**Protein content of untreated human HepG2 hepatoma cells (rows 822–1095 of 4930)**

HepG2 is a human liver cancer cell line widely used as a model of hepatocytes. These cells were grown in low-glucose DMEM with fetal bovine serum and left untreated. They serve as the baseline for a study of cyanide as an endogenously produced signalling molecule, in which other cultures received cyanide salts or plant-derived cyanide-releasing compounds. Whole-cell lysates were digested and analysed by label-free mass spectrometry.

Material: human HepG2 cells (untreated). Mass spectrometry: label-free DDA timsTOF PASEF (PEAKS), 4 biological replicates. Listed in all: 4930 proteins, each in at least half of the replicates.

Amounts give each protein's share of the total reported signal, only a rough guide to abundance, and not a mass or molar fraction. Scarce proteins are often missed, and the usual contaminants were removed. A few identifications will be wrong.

Ubiquitin-like protein NEDD8 (NEDD8) [Q15843]: 0.025%; Protein kinase C and casein kinase substrate in neurons protein 3 (PACSIN3) [Q9UKS6]: 0.025%; Ras-related protein Rab-1A (RAB1A) [P62820]: 0.025%; LIM domain and actin-binding protein 1 (LIMA1) [Q9UHB6]: 0.025%; Aldehyde dehydrogenase family 3 member A2 (ALDH3A2) [P51648]: 0.025%; Vesicular integral-membrane protein VIP36 (LMAN2) [Q12907]: 0.025%; Protein SGT1 homolog (SUGT1) [Q9Y2Z0]: 0.025%; Aldo-keto reductase family 1 member C2 (AKR1C2) [P52895]: 0.025%; ATP synthase peripheral stalk subunit d, mitochondrial (ATP5PD) [O75947]: 0.025%; Mesoderm induction early response protein 1 (MIER1) [Q8N108]: 0.025%; Large ribosomal subunit protein eL43 (RPL37A) [P61513]: 0.025%; Cytochrome c oxidase subunit 4 isoform 1, mitochondrial (COX4I1) [P13073]: 0.025%; Arfaptin-1 (ARFIP1) [P53367]: 0.025%; Phosphoacetylglucosamine mutase (PGM3) [O95394]: 0.025%; Nucleolar protein 9 (NOP9) [Q86U38]: 0.025%; Probable ATP-dependent RNA helicase DDX6 (DDX6) [P26196]: 0.025%; Myristoylated alanine-rich C-kinase substrate (MARCKS) [P29966]: 0.025%; Nuclear pore complex protein Nup155 (NUP155) [O75694]: 0.025%; PAT complex subunit CCDC47 (CCDC47) [Q96A33]: 0.025%; Isocitrate dehydrogenase [NAD] subunit beta, mitochondrial (IDH3B) [O43837]: 0.025%; Serine/arginine-rich splicing factor 6 (SRSF6) [Q13247]: 0.024%; RNA-binding protein Raly (RALY) [Q9UKM9]: 0.024%; Alpha-2-macroglobulin receptor-associated protein (LRPAP1) [P30533]: 0.024%; ATP-dependent RNA helicase DDX3X (DDX3X) [O00571]: 0.024%; GRIP and coiled-coil domain-containing protein 2 (GCC2) [Q8IWJ2]: 0.024%; Pre-mRNA 3'-end-processing factor FIP1 (FIP1L1) [Q6UN15]: 0.024%; Methylcrotonoyl-CoA carboxylase beta chain, mitochondrial (MCCC2) [Q9HCC0]: 0.024%; Coronin-1B (CORO1B) [Q9BR76]: 0.024%.
Extracellular matrix organizing protein FRAS1 (FRAS1) [Q86XX4]: 0.024%; Pleiotropic regulator 1 (PLRG1) [O43660]: 0.024%; Cold shock domain-containing protein E1 (CSDE1) [O75534]: 0.024%; Threonine--tRNA ligase 1, cytoplasmic (TARS1) [P26639]: 0.024%; Nuclear pore complex protein Nup107 (NUP107) [P57740]: 0.024%; Complement C4-A (C4A) [P0C0L4]: 0.024%; E3 ubiquitin-protein ligase HUWE1 (HUWE1) [Q7Z6Z7]: 0.024%; Caveolae-associated protein 2 (CAVIN2) [O95810]: 0.024%; Protein enabled homolog (ENAH) [Q8N8S7]: 0.024%; UMP-CMP kinase (CMPK1) [P30085]: 0.024%; Sterol carrier protein 2 (SCP2) [P22307]: 0.024%; DNA polymerase epsilon catalytic subunit A (POLE) [Q07864]: 0.024%; Signal recognition particle subunit SRP72 (SRP72) [O76094]: 0.024%; Phenylalanine--tRNA ligase beta subunit (FARSB) [Q9NSD9]: 0.024%; Eukaryotic translation initiation factor 4 gamma 2 (EIF4G2) [P78344]: 0.024%; Zinc finger CCCH-type antiviral protein 1 (ZC3HAV1) [Q7Z2W4]: 0.024%; Stomatin (STOM) [P27105]: 0.024%; Splicing factor 3A subunit 3 (SF3A3) [Q12874]: 0.024%; Serrate RNA effector molecule homolog (SRRT) [Q9BXP5]: 0.024%; Kinesin light chain 4 (KLC4) [Q9NSK0]: 0.024%; Dynamin-like GTPase OPA1, mitochondrial (OPA1) [O60313]: 0.024%; Cell cycle and apoptosis regulator protein 2 (CCAR2) [Q8N163]: 0.024%; Tropomodulin-3 (TMOD3) [Q9NYL9]: 0.024%; Large ribosomal subunit protein eL14 (RPL14) [P50914]: 0.024%; Cation-independent mannose-6-phosphate receptor (IGF2R) [P11717]: 0.024%; Transaldolase (TALDO1) [P37837]: 0.023%; Small ribosomal subunit protein eS6 (RPS6) [P62753]: 0.023%; Farnesyl pyrophosphate synthase (FDPS) [P14324]: 0.023%.
Radical S-adenosyl methionine domain-containing protein 1, mitochondrial (RSAD1) [Q9HA92]: 0.023%; N(G),N(G)-dimethylarginine dimethylaminohydrolase 1 (DDAH1) [O94760]: 0.023%; V-type proton ATPase subunit G 1 (ATP6V1G1) [O75348]: 0.023%; Dual specificity protein phosphatase 9 (DUSP9) [Q99956]: 0.023%; Adenylosuccinate synthetase isozyme 2 (ADSS2) [P30520]: 0.023%; Leukotriene A-4 hydrolase (LTA4H) [P09960]: 0.023%; Probable ATP-dependent RNA helicase DDX46 (DDX46) [Q7L014]: 0.023%; Large ribosomal subunit protein uL1 (RPL10A) [P62906]: 0.023%; Ribosome biogenesis protein BOP1 (BOP1) [Q14137]: 0.023%; Chromatin target of PRMT1 protein (CHTOP) [Q9Y3Y2]: 0.023%; Mitogen-activated protein kinase kinase kinase kinase 4 (MAP4K4) [O95819]: 0.023%; Proteasome assembly chaperone 1 (PSMG1) [O95456]: 0.023%; Ubiquitin carboxyl-terminal hydrolase 10 (USP10) [Q14694]: 0.023%; Golgin subfamily A member 2 (GOLGA2) [Q08379]: 0.023%; Aflatoxin B1 aldehyde reductase member 2 (AKR7A2) [O43488]: 0.023%; Myb-binding protein 1A (MYBBP1A) [Q9BQG0]: 0.023%; Coatomer subunit gamma-2 (COPG2) [Q9UBF2]: 0.023%; Membrane-associated progesterone receptor component 1 (PGRMC1) [O00264]: 0.023%; Mitochondrial dicarboxylate carrier (SLC25A10) [Q9UBX3]: 0.023%; Ubiquitin carboxyl-terminal hydrolase 14 (USP14) [P54578]: 0.023%; Drebrin-like protein (DBNL) [Q9UJU6]: 0.023%; ADP-sugar pyrophosphatase (NUDT5) [Q9UKK9]: 0.023%; ATP-dependent RNA helicase DDX24 (DDX24) [Q9GZR7]: 0.023%; Vesicle-associated membrane protein-associated protein B/C (VAPB) [O95292]: 0.023%; Sedoheptulokinase (SHPK) [Q9UHJ6]: 0.023%; Inositol-3-phosphate synthase 1 (ISYNA1) [Q9NPH2]: 0.022%; Ubiquitin carboxyl-terminal hydrolase 34 (USP34) [Q70CQ2]: 0.022%; Large ribosomal subunit protein mL39 (MRPL39) [Q9NYK5]: 0.022%.
Rho-associated protein kinase 2 (ROCK2) [O75116]: 0.022%; ATP-dependent 6-phosphofructokinase, liver type (PFKL) [P17858]: 0.022%; Heterogeneous nuclear ribonucleoprotein L (HNRNPL) [P14866]: 0.022%; Heme oxygenase 2 (HMOX2) [P30519]: 0.022%; Catechol O-methyltransferase (COMT) [P21964]: 0.022%; Probable ATP-dependent RNA helicase DDX27 (DDX27) [Q96GQ7]: 0.022%; Sorting nexin-3 (SNX3) [O60493]: 0.022%; Vacuolar protein sorting-associated protein 35 (VPS35) [Q96QK1]: 0.022%; Nucleobindin-1 (NUCB1) [Q02818]: 0.022%; AT-rich interactive domain-containing protein 1A (ARID1A) [O14497]: 0.022%; E3 SUMO-protein ligase RanBP2 (RANBP2) [P49792]: 0.022%; Pre-mRNA-processing factor 40 homolog A (PRPF40A) [O75400]: 0.022%; Exosome complex component RRP40 (EXOSC3) [Q9NQT5]: 0.022%; Galactokinase (GALK1) [P51570]: 0.022%; Protein phosphatase 1G (PPM1G) [O15355]: 0.022%; Dimethyladenosine transferase 1, mitochondrial (TFB1M) [Q8WVM0]: 0.022%; Oxysterol-binding protein 1 (OSBP) [P22059]: 0.022%; Protein LYRIC (MTDH) [Q86UE4]: 0.022%; Activator of 90 kDa heat shock protein ATPase homolog 1 (AHSA1) [O95433]: 0.022%; 26S proteasome non-ATPase regulatory subunit 14 (PSMD14) [O00487]: 0.022%; Secretory carrier-associated membrane protein 3 (SCAMP3) [O14828]: 0.022%; dCTP pyrophosphatase 1 (DCTPP1) [Q9H773]: 0.022%; DDRGK domain-containing protein 1 (DDRGK1) [Q96HY6]: 0.022%; Multifunctional methyltransferase subunit TRM112-like protein (TRMT112) [Q9UI30]: 0.022%; Peptidyl-prolyl cis-trans isomerase FKBP3 (FKBP3) [Q00688]: 0.022%; Polymerase delta-interacting protein 2 (POLDIP2) [Q9Y2S7]: 0.022%; U3 small nucleolar RNA-associated protein 18 homolog (UTP18) [Q9Y5J1]: 0.022%; Treacle protein (TCOF1) [Q13428]: 0.022%.
Cadherin-2 (CDH2) [P19022]: 0.022%; Exosome complex component MTR3 (EXOSC6) [Q5RKV6]: 0.022%; Large ribosomal subunit protein uL16 (RPL10) [P27635]: 0.022%; Ribonucleoside-diphosphate reductase subunit M2 (RRM2) [P31350]: 0.022%; UBX domain-containing protein 1 (UBXN1) [Q04323]: 0.022%; Proteasome subunit alpha type-5 (PSMA5) [P28066]: 0.022%; 26S proteasome non-ATPase regulatory subunit 3 (PSMD3) [O43242]: 0.022%; Enhancer of mRNA-decapping protein 4 (EDC4) [Q6P2E9]: 0.022%; Large ribosomal subunit protein bL19m (MRPL19) [P49406]: 0.022%; Mitochondrial antiviral-signaling protein (MAVS) [Q7Z434]: 0.022%; U2 snRNP-associated SURP motif-containing protein (U2SURP) [O15042]: 0.022%; Myosin light chain kinase, smooth muscle (MYLK) [Q15746]: 0.022%; Torsin-1A-interacting protein 1 (TOR1AIP1) [Q5JTV8]: 0.021%; Ribosomal RNA-processing protein 7 homolog A (RRP7A) [Q9Y3A4]: 0.021%; H/ACA ribonucleoprotein complex subunit 2 (NHP2) [Q9NX24]: 0.021%; Long-chain-fatty-acid--CoA ligase 5 (ACSL5) [Q9ULC5]: 0.021%; CLIP-associating protein 1 (CLASP1) [Q7Z460]: 0.021%; Monocarboxylate transporter 4 (SLC16A3) [O15427]: 0.021%; Small nuclear ribonucleoprotein Sm D1 (SNRPD1) [P62314]: 0.021%; Coatomer subunit epsilon (COPE) [O14579]: 0.021%; Pre-mRNA-processing factor 6 (PRPF6) [O94906]: 0.021%; Phosphatidylinositol-3-phosphatase SAC1 (SACM1L) [Q9NTJ5]: 0.021%; C-Jun-amino-terminal kinase-interacting protein 4 (SPAG9) [O60271]: 0.021%; Putative protein-lysine deacylase ABHD14B (ABHD14B) [Q96IU4]: 0.021%; Hepatoma-derived growth factor-related protein 2 (HDGFL2) [Q7Z4V5]: 0.021%; Target of Myb1 membrane trafficking protein (TOM1) [O60784]: 0.021%; Isoleucine--tRNA ligase, cytoplasmic (IARS1) [P41252]: 0.021%; Epidermal growth factor receptor substrate 15-like 1 (EPS15L1) [Q9UBC2]: 0.021%.
Acylamino-acid-releasing enzyme (APEH) [P13798]: 0.021%; Liver carboxylesterase 1 (CES1) [P23141]: 0.021%; Caprin-1 (CAPRIN1) [Q14444]: 0.021%; Protein CDV3 homolog (CDV3) [Q9UKY7]: 0.021%; BolA-like protein 2 (BOLA2) [Q9H3K6]: 0.021%; Diacylglycerol O-acyltransferase 1 (DGAT1) [O75907]: 0.021%; NADH dehydrogenase [ubiquinone] 1 beta subcomplex subunit 10 (NDUFB10) [O96000]: 0.021%; Dehydrogenase/reductase SDR family member 4 (DHRS4) [Q9BTZ2]: 0.021%; GrpE protein homolog 1, mitochondrial (GRPEL1) [Q9HAV7]: 0.021%; Partner of Y14 and mago (PYM1) [Q9BRP8]: 0.021%; Sideroflexin-1 (SFXN1) [Q9H9B4]: 0.021%; Small ribosomal subunit protein eS7 (RPS7) [P62081]: 0.021%; Lon protease homolog, mitochondrial (LONP1) [P36776]: 0.021%; Catenin delta-1 (CTNND1) [O60716]: 0.021%; Luc7-like protein 3 (LUC7L3) [O95232]: 0.021%; START domain-containing protein 10 (STARD10) [Q9Y365]: 0.02%; Heterogeneous nuclear ribonucleoprotein H2 (HNRNPH2) [P55795]: 0.02%; Arf-GAP with coiled-coil, ANK repeat and PH domain-containing protein 1 (ACAP1) [Q15027]: 0.02%; NADH dehydrogenase [ubiquinone] 1 beta subcomplex subunit 7 (NDUFB7) [P17568]: 0.02%; Replication protein A 70 kDa DNA-binding subunit (RPA1) [P27694]: 0.02%; NADH dehydrogenase [ubiquinone] 1 alpha subcomplex subunit 6 (NDUFA6) [P56556]: 0.02%; Macrophage migration inhibitory factor (MIF) [P14174]: 0.02%; Ataxin-2-like protein (ATXN2L) [Q8WWM7]: 0.02%; Large ribosomal subunit protein uL11m (MRPL11) [Q9Y3B7]: 0.02%; SRSF protein kinase 1 (SRPK1) [Q96SB4]: 0.02%; 5-oxoprolinase (OPLAH) [O14841]: 0.02%; Golgin subfamily B member 1 (GOLGB1) [Q14789]: 0.02%; Bystin (BYSL) [Q13895]: 0.02%.
Exosome complex component RRP41 (EXOSC4) [Q9NPD3]: 0.02%; Signal recognition particle subunit SRP54 (SRP54) [P61011]: 0.02%; CDKN2A-interacting protein (CDKN2AIP) [Q9NXV6]: 0.02%; Tight junction protein 1 (TJP1) [Q07157]: 0.02%; Ran GTPase-activating protein 1 (RANGAP1) [P46060]: 0.02%; Putative RNA-binding protein Luc7-like 1 (LUC7L) [Q9NQ29]: 0.02%; Histone H1.0 (H1-0) [P07305]: 0.02%; Importin-7 (IPO7) [O95373]: 0.02%; Cofilin-2 (CFL2) [Q9Y281]: 0.02%; Cytochrome c oxidase subunit 5B, mitochondrial (COX5B) [P10606]: 0.02%; Annexin A11 (ANXA11) [P50995]: 0.02%; Methylosome subunit pICln (CLNS1A) [P54105]: 0.02%; Clustered mitochondria protein homolog (CLUH) [O75153]: 0.02%; Calcyclin-binding protein (CACYBP) [Q9HB71]: 0.02%; Peptidyl-prolyl cis-trans isomerase D (PPID) [Q08752]: 0.02%; Pre-mRNA-splicing factor SPF27 (BCAS2) [O75934]: 0.02%; Queuosine 5'-phosphate N-glycosylase/hydrolase (QNG1) [Q5T6V5]: 0.02%; Nuclear pore glycoprotein p62 (NUP62) [P37198]: 0.02%; Peptidyl-prolyl cis-trans isomerase FKBP5 (FKBP5) [Q13451]: 0.02%; Microtubule-associated protein 1B (MAP1B) [P46821]: 0.02%; Importin subunit alpha-4 (KPNA3) [O00505]: 0.02%; Sortilin-related receptor (SORL1) [Q92673]: 0.02%; Ras-related protein Rab-10 (RAB10) [P61026]: 0.02%; Protein S100-A8 (S100A8) [P05109]: 0.02%; S-adenosylmethionine synthase isoform type-1 (MAT1A) [Q00266]: 0.02%; 2-oxoglutarate dehydrogenase complex component E1 (OGDH) [Q02218]: 0.02%; Importin subunit alpha-7 (KPNA6) [O60684]: 0.02%; Tight junction protein 2 (TJP2) [Q9UDY2]: 0.02%.
Mesencephalic astrocyte-derived neurotrophic factor (MANF) [P55145]: 0.02%; Histone deacetylase complex subunit SAP18 (SAP18) [O00422]: 0.02%; Afadin (AFDN) [P55196]: 0.02%; Vacuolar protein sorting-associated protein VTA1 homolog (VTA1) [Q9NP79]: 0.02%; Myosin regulatory light chain 12B (MYL12B) [O14950]: 0.02%; THO complex subunit 6 (THOC6) [Q86W42]: 0.02%; Ornithine aminotransferase, mitochondrial (OAT) [P04181]: 0.02%; Aconitate hydratase, mitochondrial (ACO2) [Q99798]: 0.02%; Far upstream element-binding protein 3 (FUBP3) [Q96I24]: 0.02%; General transcription factor IIF subunit 1 (GTF2F1) [P35269]: 0.02%; Sesquipedalian-1 (PHETA1) [Q8N4B1]: 0.02%; Leucine carboxyl methyltransferase 1 (LCMT1) [Q9UIC8]: 0.02%; Obg-like ATPase 1 (OLA1) [Q9NTK5]: 0.02%; Guanine nucleotide-binding protein G(I)/G(S)/G(T) subunit beta-1 (GNB1) [P62873]: 0.02%; PHD finger protein 10 (PHF10) [Q8WUB8]: 0.02%; Cleavage and polyadenylation specificity factor subunit 1 (CPSF1) [Q10570]: 0.02%; Guanine nucleotide-binding protein G(i) subunit alpha-2 (GNAI2) [P04899]: 0.02%; Tubulin beta-2A chain (TUBB2A) [Q13885]: 0.02%; Surfeit locus protein 4 (SURF4) [O15260]: 0.02%; Cell growth-regulating nucleolar protein (LYAR) [Q9NX58]: 0.02%; Protein-L-isoaspartate(D-aspartate) O-methyltransferase (PCMT1) [P22061]: 0.02%; NEDD8 ultimate buster 1 (NUB1) [Q9Y5A7]: 0.02%; Transport and Golgi organization protein 1 homolog (MIA3) [Q5JRA6]: 0.02%; Type-1 angiotensin II receptor-associated protein (AGTRAP) [Q6RW13]: 0.019%; Galectin-3-binding protein (LGALS3BP) [Q08380]: 0.019%; SUMO-activating enzyme subunit 2 (UBA2) [Q9UBT2]: 0.019%; Unconventional myosin-Ia (MYO1A) [Q9UBC5]: 0.019%; Large ribosomal subunit protein eL31 (RPL31) [P62899]: 0.019%.
Glucose-6-phosphate isomerase (GPI) [P06744]: 0.019%; N-acetylneuraminate-9-phosphate synthase (NANS) [Q9NR45]: 0.019%; Dynactin subunit 1 (DCTN1) [Q14203]: 0.019%; Mitochondrial-processing peptidase subunit alpha (PMPCA) [Q10713]: 0.019%; G-patch domain and KOW motifs-containing protein (GPKOW) [Q92917]: 0.019%; Alpha-ketoglutarate dehydrogenase component 4 (KGD4) [P82909]: 0.019%; Diablo IAP-binding mitochondrial protein (DIABLO) [Q9NR28]: 0.019%; NADH dehydrogenase [ubiquinone] 1 alpha subcomplex subunit 2 (NDUFA2) [O43678]: 0.019%; Delta(14)-sterol reductase LBR (LBR) [Q14739]: 0.019%; Regulator of nonsense transcripts 1 (UPF1) [Q92900]: 0.019%; Mitochondrial proton/calcium exchanger protein (LETM1) [O95202]: 0.019%; Syntaxin-7 (STX7) [O15400]: 0.019%; Serine/arginine-rich splicing factor 11 (SRSF11) [Q05519]: 0.019%; 26S proteasome non-ATPase regulatory subunit 11 (PSMD11) [O00231]: 0.019%; Large ribosomal subunit protein uL23m (MRPL23) [Q16540]: 0.019%; Lamina-associated polypeptide 2, isoform alpha (TMPO) [P42166]: 0.019%; Ribosome biogenesis protein BRX1 homolog (BRIX1) [Q8TDN6]: 0.019%; Radixin (RDX) [P35241]: 0.019%; Epidermal growth factor receptor kinase substrate 8 (EPS8) [Q12929]: 0.019%; Dipeptidyl peptidase 4 (DPP4) [P27487]: 0.019%; Fatty acid CoA ligase Acsl3 (ACSL3) [O95573]: 0.019%; Procollagen-lysine,2-oxoglutarate 5-dioxygenase 1 (PLOD1) [Q02809]: 0.019%; Protein TFG (TFG) [Q92734]: 0.019%; Uridine 5'-monophosphate synthase (UMPS) [P11172]: 0.019%; Sarcosine dehydrogenase, mitochondrial (SARDH) [Q9UL12]: 0.019%; Clathrin interactor 1 (CLINT1) [Q14677]: 0.019%; RNA-binding protein 25 (RBM25) [P49756]: 0.019%; Hydroxymethylglutaryl-CoA synthase, cytoplasmic (HMGCS1) [Q01581]: 0.019%.
Inactive tyrosine-protein kinase 7 (PTK7) [Q13308]: 0.019%; PDZ and LIM domain protein 5 (PDLIM5) [Q96HC4]: 0.019%; U3 small nucleolar RNA-associated protein 15 homolog (UTP15) [Q8TED0]: 0.019%; pre-rRNA 2'-O-ribose RNA methyltransferase FTSJ3 (FTSJ3) [Q8IY81]: 0.019%; Coiled-coil domain-containing protein 137 (CCDC137) [Q6PK04]: 0.019%; RNA-binding protein 4 (RBM4) [Q9BWF3]: 0.019%; cAMP-dependent protein kinase type II-alpha regulatory subunit (PRKAR2A) [P13861]: 0.019%; Transmembrane emp24 domain-containing protein 9 (TMED9) [Q9BVK6]: 0.019%; LEM domain-containing protein 2 (LEMD2) [Q8NC56]: 0.019%; BRCA2 and CDKN1A-interacting protein (BCCIP) [Q9P287]: 0.019%; Transcription factor BTF3 homolog 4 (BTF3L4) [Q96K17]: 0.019%; DnaJ homolog subfamily C member 10 (DNAJC10) [Q8IXB1]: 0.019%; Hydroxysteroid dehydrogenase-like protein 2 (HSDL2) [Q6YN16]: 0.019%; NADH dehydrogenase [ubiquinone] 1 alpha subcomplex subunit 9, mitochondrial (NDUFA9) [Q16795]: 0.019%; AP-2 complex subunit alpha-1 (AP2A1) [O95782]: 0.019%; mRNA cap guanine-N(7) methyltransferase (RNMT) [O43148]: 0.019%; ATPase family AAA domain-containing protein 2 (ATAD2) [Q6PL18]: 0.019%; PHD and RING finger domain-containing protein 1 (PHRF1) [Q9P1Y6]: 0.019%; Medium-chain specific acyl-CoA dehydrogenase, mitochondrial (ACADM) [P11310]: 0.019%; Insulin-like growth factor 2 mRNA-binding protein 3 (IGF2BP3) [O00425]: 0.019%; Serine/arginine-rich splicing factor 5 (SRSF5) [Q13243]: 0.019%; Methionine aminopeptidase 2 (METAP2) [P50579]: 0.019%.